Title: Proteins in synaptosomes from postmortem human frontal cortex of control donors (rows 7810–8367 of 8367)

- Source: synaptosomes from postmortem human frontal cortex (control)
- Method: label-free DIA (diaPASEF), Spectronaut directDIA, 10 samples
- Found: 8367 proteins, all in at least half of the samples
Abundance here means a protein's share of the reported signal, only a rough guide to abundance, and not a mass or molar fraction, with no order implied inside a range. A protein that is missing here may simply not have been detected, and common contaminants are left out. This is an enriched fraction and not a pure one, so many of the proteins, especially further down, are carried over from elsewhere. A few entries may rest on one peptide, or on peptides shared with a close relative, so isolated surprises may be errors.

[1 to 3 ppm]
- AAAS – Aladin
- ABCA1 – Phospholipid-transporting ATPase ABCA1
- ABCD1 – ATP-binding cassette sub-family D member 1
- ABHD14A – Protein ABHD14A
- ABHD4 – (Lyso)-N-acylphosphatidylethanolamine lipase
- ABI3BP – Target of Nesh-SH3
- ACP6 – Lysophosphatidic acid phosphatase type 6
- ACTR5 – Actin-related protein 5
- ADAMTS4 – A disintegrin and metalloproteinase with thrombospondin motifs 4
- ADARB1 – Double-stranded RNA-specific editase 1
- ADGRF5 – Adhesion G protein-coupled receptor F5
- AHCTF1 – Protein ELYS
- AK9 – Adenylate kinase 9
- AKAP8 – A-kinase anchor protein 8
- ALK – ALK tyrosine kinase receptor
- AMER3 – APC membrane recruitment protein 3
- AMIGO2 – Amphoterin-induced protein 2
- AMOTL1 – Angiomotin-like protein 1
- ANAPC11 – Anaphase-promoting complex subunit 11
- ANAPC2 – Anaphase-promoting complex subunit 2
- ANGPT2 – Angiopoietin-2
- ANKRD6 – Ankyrin repeat domain-containing protein 6
- ANTXR2 – Anthrax toxin receptor 2
- AP4E1 – AP-4 complex subunit epsilon-1
- APOBEC3C – DNA dC->dU-editing enzyme APOBEC-3C
- ARHGAP18 – Rho GTPase-activating protein 18
- ARHGAP24 – Rho GTPase-activating protein 24
- ARHGAP9 – Rho GTPase-activating protein 9
- ARID1A – AT-rich interactive domain-containing protein 1A
- ARMCX4 – Armadillo repeat-containing X-linked protein 4
- ARV1 – Protein ARV1
- ASB13 – Ankyrin repeat and SOCS box protein 13
- ASF1A – Histone chaperone ASF1A
- ATP11C – Phospholipid-transporting ATPase IG
- ATRX – Transcriptional regulator ATRX
- AXIN1 – Axin-1
- BAG4 – BAG family molecular chaperone regulator 4
- BAIAP2L2 – BAR/IMD domain-containing adapter protein 2-like 2
- BCCIP – BRCA2 and CDKN1A-interacting protein
- BCO2 – Carotenoid-cleaving dioxygenase, mitochondrial
- BLNK – B-cell linker protein
- BLOC1S3 – Biogenesis of lysosome-related organelles complex 1 subunit 3
- BMI1 – Polycomb complex protein BMI-1
- BRD2 – Bromodomain-containing protein 2
- BRF1 – Transcription factor IIIB 90 kDa subunit
- C1orf115 – Required for drug-induced death protein 1
- C1orf162 – Transmembrane protein C1orf162
- C2 – Complement C2
- C3AR1 – C3a anaphylatoxin chemotactic receptor
- C5orf24 – UPF0461 protein C5orf24
- C6 – Complement component C6
- C7 – Complement component C7
- CALCOCO2 – Calcium-binding and coiled-coil domain-containing protein 2
- CASC3 – Protein CASC3
- CBY1 – Protein chibby homolog 1
- CC2D2A – Coiled-coil and C2 domain-containing protein 2A
- CCDC8 – Coiled-coil domain-containing protein 8
- CCNK – Cyclin-K
- CDC37L1 – Hsp90 co-chaperone Cdc37-like 1
- CDC40 – Pre-mRNA-processing factor 17
- CDC42SE1 – CDC42 small effector protein 1
- CDC73 – Parafibromin
- CDH22 – Cadherin-22
- CDK12 – Cyclin-dependent kinase 12
- CDK2 – Cyclin-dependent kinase 2
- CDK7 – Cyclin-dependent kinase 7
- CEP350 – Centrosome-associated protein 350
- CIC – Protein capicua homolog
- CNOT10 – CCR4-NOT transcription complex subunit 10
- CNOT8 – CCR4-NOT transcription complex subunit 8
- CNTN6 – Contactin-6
- COL12A1 – Collagen alpha-1(XII) chain
- COPRS – Coordinator of PRMT5 and differentiation stimulator
- CORT – Cortistatin
- CPSF3 – Cleavage and polyadenylation specificity factor subunit 3
- CPSF4 – Cleavage and polyadenylation specificity factor subunit 4
- CRH – Corticoliberin
- CRIM1 – Cysteine-rich motor neuron 1 protein
- CTDSP1 – Carboxy-terminal domain RNA polymerase II polypeptide A small phosphatase 1
- CXXC1 – CXXC-type zinc finger protein 1
- CYP2J2 – Cytochrome P450 2J2
- CYS1 – Cystin-1
- DCAF1 – DDB1- and CUL4-associated factor 1
- DCP1A – mRNA-decapping enzyme 1A
- DDX19B – ATP-dependent RNA helicase DDX19B
- DDX47 – Probable ATP-dependent RNA helicase DDX47
- DDX56 – Probable ATP-dependent RNA helicase DDX56
- DGCR8 – Microprocessor complex subunit DGCR8
- DHRSX – Polyprenol dehydrogenase
- DHX16 – Pre-mRNA-splicing factor ATP-dependent RNA helicase DHX16
- DMBT1 – Scavenger receptor cysteine-rich domain-containing protein DMBT1
- DNMT1 – DNA (cytosine-5)-methyltransferase 1
- DOLK – Dolichol kinase
- DOLPP1 – Dolichyldiphosphatase 1
- DPF1 – Zinc finger protein neuro-d4
- DPF2 – Zinc finger protein ubi-d4
- DPH6 – Diphthine--ammonia ligase
- DUSP14 – Dual specificity protein phosphatase 14
- DUSP15 – Dual specificity protein phosphatase 15
- EGFL7 – Epidermal growth factor-like protein 7
- EGR3 – Early growth response protein 3
- EMP3 – Epithelial membrane protein 3
- ENTREP3 – Protein ENTREP3
- EOLA1/EOLA2 – Protein EOLA1
- EPHA10 – Ephrin type-A receptor 10
- EPHA6 – Ephrin type-A receptor 6
- ERI1 – 3'-5' exoribonuclease 1
- ESS2 – Splicing factor ESS-2 homolog
- FAM167A – Protein FAM167A
- FAM219B – Protein FAM219B
- FAM3A – Protein FAM3A
- FAM53B – Protein FAM53B
- FBLN5 – Fibulin-5
- FBXO9 – F-box only protein 9
- FBXW2 – F-box/WD repeat-containing protein 2
- FCGR2B – Low affinity immunoglobulin gamma Fc region receptor II-b
- FGD5 – FYVE, RhoGEF and PH domain-containing protein 5
- FGD6 – FYVE, RhoGEF and PH domain-containing protein 6
- FILIP1L – Filamin A-interacting protein 1-like
- FLYWCH2 – FLYWCH family member 2
- FOXO1 – Forkhead box protein O1
- FPR1 – fMet-Leu-Phe receptor
- FSTL1 – Follistatin-related protein 1
- FSTL5 – Follistatin-related protein 5
- FUCA2 – Plasma alpha-L-fucosidase
- GABRG3 – Gamma-aminobutyric acid receptor subunit gamma-3
- GAL3ST3 – Galactose-3-O-sulfotransferase 3
- GDPD3 – Lysophospholipase D GDPD3
- GEMIN4 – Gem-associated protein 4
- GIMAP5 – GTPase IMAP family member 5
- GIMAP8 – GTPase IMAP family member 8
- GLRA3 – Glycine receptor subunit alpha-3
- GNL3 – Guanine nucleotide-binding protein-like 3
- GPALPP1 – GPALPP motifs-containing protein 1
- GPAM – Glycerol-3-phosphate acyltransferase 1, mitochondrial
- GPR21 – Probable G-protein coupled receptor 21
- GPRC5C – G-protein coupled receptor family C group 5 member C
- GREM1 – Gremlin-1
- GSDMD – Gasdermin-D
- HAAO – 3-hydroxyanthranilate 3,4-dioxygenase
- HEXIM1 – Protein HEXIM1
- HEXIM2 – Protein HEXIM2
- HGF – Hepatocyte growth factor
- HLA-DQA1 – HLA class II histocompatibility antigen, DQ alpha 1 chain
- HLA-E – HLA class I histocompatibility antigen, alpha chain E
- HLA-H – Putative HLA class I histocompatibility antigen, alpha chain H
- HMGN5 – High mobility group nucleosome-binding domain-containing protein 5
- HSD11B1L – Hydroxysteroid 11-beta-dehydrogenase 1-like protein
- HSD17B6 – 17-beta-hydroxysteroid dehydrogenase type 6
- HSPA12B – Heat shock 70 kDa protein 12B
- HTR1B – 5-hydroxytryptamine receptor 1B
- HTR1F – 5-hydroxytryptamine receptor 1F
- IDNK – Probable gluconokinase
- IFI27L2 – Interferon alpha-inducible protein 27-like protein 2
- IFITM3 – Interferon-induced transmembrane protein 3
- ING1 – Inhibitor of growth protein 1
- INTS13 – Integrator complex subunit 13
- INTS4 – Integrator complex subunit 4
- ITIH3 – Inter-alpha-trypsin inhibitor heavy chain H3
- IVL – Involucrin
- JUND – Transcription factor JunD
- KCND1 – A-type voltage-gated potassium channel KCND1
- KCNK4 – Potassium channel subfamily K member 4
- KCNN2 – Small conductance calcium-activated potassium channel protein 2
- KCNS2 – Delayed-rectifier potassium channel regulatory subunit KCNS2
- KCNT2 – Potassium channel subfamily T member 2
- KCTD3 – BTB/POZ domain-containing protein KCTD3
- KDM5D – Lysine-specific demethylase 5D
- KIAA0232 – Uncharacterized protein KIAA0232
- KIF13A – Kinesin-like protein KIF13A
- KIFC3 – Kinesin-like protein KIFC3
- KLHL5 – Kelch-like protein 5
- KRR1 – KRR1 small subunit processome component homolog
- LAGE3 – EKC/KEOPS complex subunit LAGE3
- LAMA2 – Laminin subunit alpha-2
- LAYN – Layilin
- LILRB1 – Leukocyte immunoglobulin-like receptor subfamily B member 1
- LLPH – Protein LLP homolog
- LMLN – Leishmanolysin-like peptidase
- LPA – Apolipoprotein(a)
- LRG1 – Leucine-rich alpha-2-glycoprotein
- LRMDA – Leucine-rich melanocyte differentiation-associated protein
- LRP8 – Low-density lipoprotein receptor-related protein 8
- LRRC24 – Leucine-rich repeat-containing protein 24
- LRRN1 – Leucine-rich repeat neuronal protein 1
- LSP1 – Lymphocyte-specific protein 1
- LTBP1 – Latent-transforming growth factor beta-binding protein 1
- LY75 – Lymphocyte antigen 75
- MAP4K5 – Mitogen-activated protein kinase kinase kinase kinase 5
- MARCHF11 – E3 ubiquitin-protein ligase MARCHF11
- MBLAC1 – Metallo-beta-lactamase domain-containing protein 1
- METTL3 – N(6)-adenosine-methyltransferase catalytic subunit METTL3
- MFAP1 – Microfibrillar-associated protein 1
- MGAT1 – Alpha-1,3-mannosyl-glycoprotein 2-beta-N-acetylglucosaminyltransferase
- MICALL2 – MICAL-like protein 2
- MICU2 – Calcium uptake protein 2, mitochondrial
- MPZ – Myelin protein P0
- MTERF3 – Transcription termination factor 3, mitochondrial
- MYADML2 – Myeloid-associated differentiation marker-like protein 2
- MYBBP1A – Myb-binding protein 1A
- MYD88 – Myeloid differentiation primary response protein MyD88
- MYRF – Myelin regulatory factor
- NDFIP2 – NEDD4 family-interacting protein 2
- NEIL2 – Endonuclease 8-like 2
- NELFA – Negative elongation factor A
- NELFE – Negative elongation factor E
- NEXN – Nexilin
- NFATC4 – Nuclear factor of activated T-cells, cytoplasmic 4
- NFKB2 – Nuclear factor NF-kappa-B p100 subunit
- NHS – Actin remodeling regulator NHS
- NHSL1 – NHS-like protein 1
- NPM3 – Nucleoplasmin-3
- NPNT – Nephronectin
- NR2C2AP – Nuclear receptor 2C2-associated protein
- NUDT1 – Oxidized purine nucleoside triphosphate hydrolase
- NUDT15 – Nucleotide triphosphate diphosphatase NUDT15
- NUMA1 – Nuclear mitotic apparatus protein 1
- NUP37 – Nucleoporin Nup37
- ODF2 – Outer dense fiber protein 2
- OGFOD2 – 2-oxoglutarate and iron-dependent oxygenase domain-containing protein 2
- P4HA2 – Prolyl 4-hydroxylase subunit alpha-2
- PAPOLA – Poly(A) polymerase alpha
- PAQR4 – Progestin and adipoQ receptor family member 4
- PARP14 – Protein mono-ADP-ribosyltransferase PARP14
- PARP2 – Poly [ADP-ribose] polymerase 2
- PARVB – Beta-parvin
- PCID2 – PCI domain-containing protein 2
- PDS5A – Sister chromatid cohesion protein PDS5 homolog A
- PDS5B – Sister chromatid cohesion protein PDS5 homolog B
- PGM5 – Phosphoglucomutase-like protein 5
- PHIP – PH-interacting protein
- PIGR – Polymeric immunoglobulin receptor
- PKIG – cAMP-dependent protein kinase inhibitor gamma
- PLCB2 – 1-phosphatidylinositol 4,5-bisphosphate phosphodiesterase beta-2
- PLCD4 – 1-phosphatidylinositol 4,5-bisphosphate phosphodiesterase delta-4
- PLD4 – 5'-3' exonuclease PLD4
- PLEKHA3 – Pleckstrin homology domain-containing family A member 3
- PLEKHB2 – Pleckstrin homology domain-containing family B member 2
- PLIN2 – Perilipin-2
- PLIN5 – Perilipin-5
- PML – Protein PML
- PNISR – Arginine/serine-rich protein PNISR
- PNMA8C – Paraneoplastic antigen-like protein 8C
- PNO1 – RNA-binding protein PNO1
- POGZ – Pogo transposable element with ZNF domain
- POLR2G – DNA-directed RNA polymerase II subunit RPB7
- POLR2K – DNA-directed RNA polymerases I, II, and III subunit RPABC4
- POLR3A – DNA-directed RNA polymerase III subunit RPC1
- POLR3C – DNA-directed RNA polymerase III subunit RPC3
- POLR3K – DNA-directed RNA polymerase III subunit RPC10
- POM121 – Nuclear envelope pore membrane protein POM 121
- POMT2 – Protein O-mannosyl-transferase 2
- POP4 – Ribonuclease P protein subunit p29
- PPT2 – Lysosomal thioesterase PPT2
- PRMT7 – Protein arginine N-methyltransferase 7
- PRPF38A – Pre-mRNA-splicing factor 38A
- PRPF39 – Pre-mRNA-processing factor 39
- PSTPIP1 – Proline-serine-threonine phosphatase-interacting protein 1
- PXYLP1 – 2-phosphoxylose phosphatase 1
- RAB32 – Ras-related protein Rab-32
- RAD21 – Double-strand-break repair protein rad21 homolog
- RALGAPA2 – Ral GTPase-activating protein subunit alpha-2
- RBBP5 – Retinoblastoma-binding protein 5
- RBBP6 – E3 ubiquitin-protein ligase RBBP6
- RBM33 – RNA-binding protein 33
- RBM45 – RNA-binding protein 45
- RDH12 – Retinol dehydrogenase 12
- REEP3 – Receptor expression-enhancing protein 3
- REPIN1 – DNA-binding protein REPIN1
- RFC1 – Replication factor C subunit 1
- RFC3 – Replication factor C subunit 3
- RGP1 – RAB6A-GEF complex partner protein 2
- RGR – RPE-retinal G protein-coupled receptor
- RIN2 – Ras and Rab interactor 2
- RND3 – Rho-related GTP-binding protein RhoE
- RNF10 – E3 ubiquitin-protein ligase RNF10
- RNF130 – E3 ubiquitin-protein ligase RNF130
- RNF139 – E3 ubiquitin-protein ligase RNF139
- RNF228 – RING finger protein 228
- RNLS – Renalase
- RPS19BP1 – Active regulator of SIRT1
- RPUSD2 – Pseudouridylate synthase RPUSD2
- RPUSD4 – Pseudouridylate synthase RPUSD4, mitochondrial
- RSBN1 – Lysine-specific demethylase 9
- S100A14 – Protein S100-A14
- S1PR5 – Sphingosine 1-phosphate receptor 5
- SAV1 – Protein salvador homolog 1
- SCAF8 – SR-related and CTD-associated factor 8
- SCGB1D2 – Secretoglobin family 1D member 2
- SCYL3 – Protein-associating with the carboxyl-terminal domain of ezrin
- SELENON – Selenoprotein N
- SELPLG – P-selectin glycoprotein ligand 1
- SEMA4G – Semaphorin-4G
- SENP2 – Sentrin-specific protease 2
- SEPHS2 – Selenide, water dikinase 2
- SH3BP2 – SH3 domain-binding protein 2
- SHD – SH2 domain-containing adapter protein D
- SIGLEC1 – Sialoadhesin
- SIK2 – Serine/threonine-protein kinase SIK2
- SLC17A8 – Vesicular glutamate transporter 3
- SLC22A5 – Organic cation/carnitine transporter 2
- SLC30A6 – Zinc transporter 6
- SLC35A1 – CMP-sialic acid transporter
- SLC35E2B – Solute carrier family 35 member E2B
- SLC45A4 – Solute carrier family 45 member 4
- SLC7A6OS – Probable RNA polymerase II nuclear localization protein SLC7A6OS
- SLC9A9 – Sodium/hydrogen exchanger 9
- SLPI – Antileukoproteinase
- SMAD5 – Mothers against decapentaplegic homolog 5
- SMARCD3 – SWI/SNF-related matrix-associated actin-dependent regulator of chromatin subfamily D member 3
- SMUG1 – Single-strand selective monofunctional uracil DNA glycosylase
- SNIP1 – Smad nuclear-interacting protein 1
- SOSTDC1 – Sclerostin domain-containing protein 1
- SPRED3 – Sprouty-related, EVH1 domain-containing protein 3
- SRCAP – Helicase SRCAP
- SRSF8 – Serine/arginine-rich splicing factor 8
- ST3GAL4 – CMP-N-acetylneuraminate-beta-galactosamide-alpha-2,3-sialyltransferase 4
- ST6GAL1 – Beta-galactoside alpha-2,6-sialyltransferase 1
- ST6GALNAC5 – Alpha-N-acetylgalactosaminide alpha-2,6-sialyltransferase 5
- STK33 – Serine/threonine-protein kinase 33
- SUGCT – Succinyl-CoA:glutarate CoA-transferase
- SULF2 – Extracellular sulfatase Sulf-2
- SUPT6H – Transcription elongation factor SPT6
- SUSD2 – Sushi domain-containing protein 2
- SYTL5 – Synaptotagmin-like protein 5
- TAPBPL – Tapasin-related protein
- TCAF2 – TRPM8 channel-associated factor 2
- TCAIM – T-cell activation inhibitor, mitochondrial
- TGFA – Protransforming growth factor alpha
- TGFBR1 – TGF-beta receptor type-1
- THBS2 – Thrombospondin-2
- THBS4 – Thrombospondin-4
- THEMIS2 – Protein THEMIS2
- TLE1 – Transducin-like enhancer protein 1
- TM2D2 – TM2 domain-containing protein 2
- TMC6 – Transmembrane channel-like protein 6
- TMEM101 – Transmembrane protein 101
- TMEM108 – Transmembrane protein 108
- TMEM278 – Transmembrane protein 278
- TMEM59 – Transmembrane protein 59
- TMF1 – TATA element modulatory factor
- TMPRSS5 – Transmembrane protease serine 5
- TNXB – Tenascin-X
- TOX2 – TOX high mobility group box family member 2
- TP53INP2 – Tumor protein p53-inducible nuclear protein 2
- TPST1 – Protein-tyrosine sulfotransferase 1
- TRAK2 – Trafficking kinesin-binding protein 2
- TRIM33 – E3 ubiquitin-protein ligase TRIM33
- TRIM65 – E3 ubiquitin-protein ligase TRIM65
- TRMT2B – tRNA (uracil-5-)-methyltransferase homolog B
- TTC17 – Tetratricopeptide repeat protein 17
- TTC3 – E3 ubiquitin-protein ligase TTC3
- TTC33 – Tetratricopeptide repeat protein 33
- TTI2 – TELO2-interacting protein 2
- TUBGCP5 – Gamma-tubulin complex component 5
- UACA – Uveal autoantigen with coiled-coil domains and ankyrin repeats
- UBOX5 – RING finger protein 37
- UNC13B – Protein unc-13 homolog B
- UNC79 – Protein unc-79 homolog
- UNC93B1 – Protein unc-93 homolog B1
- UPF3A – Regulator of nonsense transcripts 3A
- USP21 – Ubiquitin carboxyl-terminal hydrolase 21
- USP33 – Ubiquitin carboxyl-terminal hydrolase 33
- USP40 – Ubiquitin carboxyl-terminal hydrolase 40
- VEGFA – Vascular endothelial growth factor A, long form
- VEZF1 – Vascular endothelial zinc finger 1
- VSTM2A – V-set and transmembrane domain-containing protein 2A
- VWF – von Willebrand factor
- WAC – WW domain-containing adapter protein with coiled-coil
- WASHC2C – WASH complex subunit 2C
- WDFY4 – WD repeat- and FYVE domain-containing protein 4
- WDR89 – WD repeat-containing protein 89
- WRAP73 – WD repeat-containing protein WRAP73
- XPA – DNA repair protein complementing XP-A cells
- YJU2 – Splicing factor YJU2
- ZBTB47/ZNF652 – Zinc finger and BTB domain-containing protein 47
- ZBTB7A – Zinc finger and BTB domain-containing protein 7A
- ZC3H6 – Zinc finger CCCH domain-containing protein 6
- ZC3HC1 – Zinc finger C3HC-type protein 1
- ZDHHC6 – Palmitoyltransferase ZDHHC6
- ZFAND6 – AN1-type zinc finger protein 6
- ZG16B – Pancreatic adenocarcinoma up-regulated factor
- ZHX3 – Zinc fingers and homeoboxes protein 3
- ZMAT5 – Zinc finger matrin-type protein 5
- ZMIZ1 – Zinc finger MIZ domain-containing protein 1
- ZNF22 – Zinc finger protein 22
- ZNF326 – DBIRD complex subunit ZNF326
- ZNF358 – Zinc finger protein 358
- ZNF385B – Zinc finger protein 385B
- ZNF407 – Zinc finger protein 407
- ZNF573 – Zinc finger protein 573
- ZNF771 – Zinc finger protein 771
- ZNRD2 – Protein ZNRD2

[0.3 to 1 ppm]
- ABCC9 – ATP-binding cassette sub-family C member 9
- ACVR2A – Activin receptor type-2A
- ADCY7 – Adenylate cyclase type 7
- ADGRE5 – Adhesion G protein-coupled receptor E5
- AGMAT – Guanidino acid hydrolase, mitochondrial
- ALKBH6 – Probable RNA/DNA demethylase ALKBH6
- ANKDD1A – Ankyrin repeat and death domain-containing protein 1A
- ANKRD45 – Ankyrin repeat domain-containing protein 45
- APBB3 – Amyloid-beta A4 precursor protein-binding family B member 3
- ARHGAP27 – Rho GTPase-activating protein 27
- BIN2 – Bridging integrator 2
- BLOC1S4 – Biogenesis of lysosome-related organelles complex 1 subunit 4
- BPI – Bactericidal permeability-increasing protein
- C16orf87 – UPF0547 protein C16orf87
- C5orf22 – UPF0489 protein C5orf22
- C8A – Complement component C8 alpha chain
- C8B – Complement component C8 beta chain
- C8orf34 – Uncharacterized protein C8orf34
- CAAP1 – Caspase activity and apoptosis inhibitor 1
- CACTIN – Splicing factor Cactin
- CAMTA1 – Calmodulin-binding transcription activator 1
- CBX7 – Chromobox protein homolog 7
- CCDC86 – Coiled-coil domain-containing protein 86
- CDK13 – Cyclin-dependent kinase 13
- CDKN2AIP – CDKN2A-interacting protein
- CFI – Complement factor I
- CHI3L2 – Chitinase-3-like protein 2
- CHRM2 – Muscarinic acetylcholine receptor M2
- CHRM4 – Muscarinic acetylcholine receptor M4
- CLIC2 – Chloride intracellular channel protein 2
- CNEP1R1 – Nuclear envelope phosphatase-regulatory subunit 1
- COL25A1 – Collagen alpha-1(XXV) chain
- CRNN – Cornulin
- CSGALNACT1 – Chondroitin sulfate N-acetylgalactosaminyltransferase 1
- CTR9 – RNA polymerase-associated protein CTR9 homolog
- CTSO – Cathepsin O
- CUSTOS – Protein CUSTOS
- CXCR4 – C-X-C chemokine receptor type 4
- CYP2S1 – Cytochrome P450 2S1
- DDR2 – Discoidin domain-containing receptor 2
- DDX54 – ATP-dependent RNA helicase DDX54
- DTX4 – E3 ubiquitin-protein ligase DTX4
- DVL2 – Segment polarity protein dishevelled homolog DVL-2
- DYNC2I1 – Cytoplasmic dynein 2 intermediate chain 1
- DYNC2LI1 – Cytoplasmic dynein 2 light intermediate chain 1
- DZANK1 – Double zinc ribbon and ankyrin repeat-containing protein 1
- EFCAB7 – EF-hand calcium-binding domain-containing protein 7
- EP300 – Histone acetyltransferase p300
- ERBB3 – Receptor tyrosine-protein kinase erbB-3
- FGF14 – Fibroblast growth factor 14
- GARIN5A – Golgi-associated RAB2 interactor protein 5A
- GID4 – Glucose-induced degradation protein 4 homolog
- GON7 – EKC/KEOPS complex subunit GON7
- GPRASP3 – G protein-coupled receptor associated sorting protein 3
- GXYLT1 – Glucoside xylosyltransferase 1
- HERPUD2 – Homocysteine-responsive endoplasmic reticulum-resident ubiquitin-like domain member 2 protein
- HIRIP3 – HIRA-interacting protein 3
- HLA-F – HLA class I histocompatibility antigen, alpha chain F
- HPGDS – Hematopoietic prostaglandin D synthase
- IFIH1 – Interferon-induced helicase C domain-containing protein 1
- IFT46 – Intraflagellar transport protein 46 homolog
- INSYN1 – Inhibitory synaptic factor 1
- INTS3 – Integrator complex subunit 3
- INTS7 – Integrator complex subunit 7
- ISG20 – Interferon-stimulated gene 20 kDa protein
- KAT7 – Histone acetyltransferase KAT7
- KCT2 – Keratinocyte-associated transmembrane protein 2
- KDM1B – Lysine-specific histone demethylase 2
- KLKB1 – Plasma kallikrein
- LDB2 – LIM domain-binding protein 2
- LETM2 – LETM1 domain-containing protein LETM2, mitochondrial
- LIMS2 – LIM and senescent cell antigen-like-containing domain protein 2
- LRP10 – Low-density lipoprotein receptor-related protein 10
- LTBP4 – Latent-transforming growth factor beta-binding protein 4
- MAFG – Transcription factor MafG
- MED1 – Mediator of RNA polymerase II transcription subunit 1
- MED23 – Mediator of RNA polymerase II transcription subunit 23
- MED24 – Mediator of RNA polymerase II transcription subunit 24
- MED29 – Mediator of RNA polymerase II transcription subunit 29
- MFSD14A – Hippocampus abundant transcript 1 protein
- MFSD14B – Hippocampus abundant transcript-like protein 1
- MGAT5B – Alpha-1,6-mannosylglycoprotein 6-beta-N-acetylglucosaminyltransferase B
- MIDEAS – Mitotic deacetylase-associated SANT domain protein
- MOSPD3 – Motile sperm domain-containing protein 3
- MT1E – Metallothionein-1E
- MUC5AC – Mucin-5AC
- NAF1 – H/ACA ribonucleoprotein complex non-core subunit NAF1
- NCKAP5L – Nck-associated protein 5-like
- NSD2 – Histone-lysine N-methyltransferase NSD2
- NUP42 – Nucleoporin NUP42
- OLR1 – Oxidized low-density lipoprotein receptor 1
- PAMR1 – Inactive serine protease PAMR1
- PARP12 – Protein mono-ADP-ribosyltransferase PARP12
- PDGFA – Platelet-derived growth factor subunit A
- PHF2 – Lysine-specific demethylase PHF2
- PID1 – PTB-containing, cubilin and LRP1-interacting protein
- PIK3AP1 – Phosphoinositide 3-kinase adapter protein 1
- POLR3E – DNA-directed RNA polymerase III subunit RPC5
- POU3F3/POU3F4 – POU domain, class 3, transcription factor 3
- PPM1M – Protein phosphatase 1M
- PRB4 – Basic salivary proline-rich protein 4
- PRKD2 – Serine/threonine-protein kinase D2
- PRR12 – Proline-rich protein 12
- PSTPIP2 – Proline-serine-threonine phosphatase-interacting protein 2
- PTOV1 – Prostate tumor-overexpressed gene 1 protein
- PXMP4 – Peroxisomal membrane protein 4
- RBM28 – RNA-binding protein 28
- RBPJ – Recombining binding protein suppressor of hairless
- RELN – Reelin
- RERE – Arginine-glutamic acid dipeptide repeats protein
- RFXAP – Regulatory factor X-associated protein
- RILP – Rab-interacting lysosomal protein
- RIN3 – Ras and Rab interactor 3
- RSAD1 – Radical S-adenosyl methionine domain-containing protein 1, mitochondrial
- RSF1 – Remodeling and spacing factor 1
- RXRA/RXRG – Retinoic acid receptor RXR-alpha
- SAYSD1 – SAYSvFN domain-containing protein 1
- SBSPON – Somatomedin-B and thrombospondin type-1 domain-containing protein
- SCARF1 – Scavenger receptor class F member 1
- SCUBE1 – Signal peptide, CUB and EGF-like domain-containing protein 1
- SETMAR – Histone-lysine N-methyltransferase SETMAR
- SLC15A4 – Solute carrier family 15 member 4
- SLC29A3 – Equilibrative nucleoside transporter 3
- SLURP2 – Secreted Ly-6/uPAR domain-containing protein 2
- SMIM24 – Small integral membrane protein 24
- SMIM26 – Small integral membrane protein 26
- SOAT1 – Sterol O-acyltransferase 1
- SON – Protein SON
- SP2 – Transcription factor Sp2
- SPATA7 – Spermatogenesis-associated protein 7
- SPPL3 – Signal peptide peptidase-like 3
- TESK2 – Dual specificity testis-specific protein kinase 2
- TMEM219 – Insulin-like growth factor-binding protein 3 receptor
- TMEM235 – Transmembrane protein 235
- TOE1 – Target of EGR1 protein 1
- TSEN15 – tRNA-splicing endonuclease subunit Sen15
- TYSND1 – Peroxisomal leader peptide-processing protease
- UBXN8 – UBX domain-containing protein 8
- VWC2L – von Willebrand factor C domain-containing protein 2-like
- WBP1L – WW domain binding protein 1-like
- WDR4 – tRNA (guanine-N(7)-)-methyltransferase non-catalytic subunit WDR4
- YAP1 – Transcriptional coactivator YAP1
- ZEB2/ZEB1 – Zinc finger E-box-binding homeobox 2
- ZFP37 – Zinc finger protein 37 homolog
- ZNF629 – Zinc finger protein 629
- ZNF787 – Zinc finger protein 787
- ZNF830 – Zinc finger protein 830

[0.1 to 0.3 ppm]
- C3orf80 – Uncharacterized membrane protein C3orf80
- CCNT2 – Cyclin-T2
- CEP43 – Centrosomal protein 43
- CGREF1 – Cell growth regulator with EF hand domain protein 1
- DHX32 – Putative pre-mRNA-splicing factor ATP-dependent RNA helicase DHX32
- FAM219A – Protein FAM219A
- GARRE1 – Granule associated Rac and RHOG effector protein 1
- GGN – Gametogenetin
- IFT88 – Intraflagellar transport protein 88 homolog
- LEO1 – RNA polymerase-associated protein LEO1
- MED31 – Mediator of RNA polymerase II transcription subunit 31
- MSH6 – DNA mismatch repair protein Msh6
- PLEKHG1 – Pleckstrin homology domain-containing family G member 1
- PRDM2 – PR domain zinc finger protein 2
- SS18L1 – Calcium-responsive transactivator
- TMEM237 – Transmembrane protein 237
- TUT4 – Terminal uridylyltransferase 4
- ZNF384 – Zinc finger protein 384